RPL33A (Large ribosomal subunit protein eL33) in Candida albicans [A0A1D8PHH4]

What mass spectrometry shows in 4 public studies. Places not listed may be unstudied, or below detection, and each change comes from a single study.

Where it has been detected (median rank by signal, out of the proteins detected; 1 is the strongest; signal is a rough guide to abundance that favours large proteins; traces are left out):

  cultured cells  rank 150 of 3600 (3 studies, 120 to 300)
  bone marrow-derived macrophages (Mus musculus with Candida albicans)  rank 870 of 9300 (1 study)

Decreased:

  Candida albicans SC5314 cells; Lee medium vs YNB minimal medium: 2.3x (n=4)